Title: Bordetella pertussis BP1611 – Translational inhibitor [Q7VXW5]

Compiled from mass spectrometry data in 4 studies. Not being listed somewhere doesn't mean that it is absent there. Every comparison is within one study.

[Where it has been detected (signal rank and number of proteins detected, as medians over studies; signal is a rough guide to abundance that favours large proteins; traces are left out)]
- cultured cells: no. 94 of 1500 (4 studies, 36 to 260)

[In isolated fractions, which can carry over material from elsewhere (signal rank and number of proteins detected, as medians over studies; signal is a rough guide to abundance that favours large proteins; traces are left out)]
- cultured cells, culture medium: no. 86 of 710 (1 study)

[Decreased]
- Bordetella pertussis Tohama I cultured in Steiner-Scholte medium; hfq deletion vs wild type, both in iron-depleted medium: 1.5-fold (n=4)